Title: OsJ_25616 – Uncharacterized protein, Oryza sativa [A3BNI4]

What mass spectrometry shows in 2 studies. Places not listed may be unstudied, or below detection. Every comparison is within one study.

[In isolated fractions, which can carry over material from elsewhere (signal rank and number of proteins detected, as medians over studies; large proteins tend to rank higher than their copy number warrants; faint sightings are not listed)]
  etiolated seedling, plasma membrane — #8 of 1500 (1 study)
  leaf, plasma membrane — #17 of 2000 (1 study)
  leaf sheath, plasma membrane — #23 of 1900 (1 study)
  mature grain, starch granules — #64 of 1200 (1 study)